Chlorocebus sabaeus ENG (Endoglin)

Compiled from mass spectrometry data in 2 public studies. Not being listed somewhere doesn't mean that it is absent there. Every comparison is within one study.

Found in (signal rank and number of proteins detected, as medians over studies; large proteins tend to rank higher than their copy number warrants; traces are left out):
- Vero E6 cells (Chlorocebus sabaeus with Severe acute respiratory syndrome coronavirus 2)	rank 3000 of 6100 (1 study)
- Vero E6 cells	rank 3100 of 6100 (1 study)
- COS-7 cells	rank 4400 of 7900 (1 study)